Chlorocebus sabaeus E3 ubiquitin protein ligase (RNF40) [A0A0D9R0J8]

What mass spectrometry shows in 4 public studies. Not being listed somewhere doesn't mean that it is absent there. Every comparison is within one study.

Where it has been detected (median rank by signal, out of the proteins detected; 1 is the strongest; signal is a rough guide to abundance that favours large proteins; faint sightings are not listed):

* Vero E6 cells [#1200 of 5100 (2 studies, 550 to 1900)]
* COS-7 cells [#2100 of 7900 (1 study)]
* Vero E6 cells (Chlorocebus sabaeus with Severe acute respiratory syndrome coronavirus 2) [#1900 of 4400 (3 studies, 760 to 1900)]